Title: ispF (2-C-methyl-D-erythritol 2,4-cyclodiphosphate synthase) in Proteus mirabilis

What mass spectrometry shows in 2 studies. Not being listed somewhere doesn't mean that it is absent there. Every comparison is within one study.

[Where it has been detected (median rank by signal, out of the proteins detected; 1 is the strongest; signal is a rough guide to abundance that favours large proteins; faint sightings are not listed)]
• cultured cells | #700 of 1700 (1 study)
• biofilm (Proteus mirabilis with Escherichia coli) | #2000 of 5300 (1 study)
• biofilm (Proteus mirabilis with Enterococcus faecalis) | #2200 of 5000 (1 study)
• biofilm (Proteus mirabilis with Escherichia coli with Enterococcus faecalis) | #2400 of 5700 (1 study)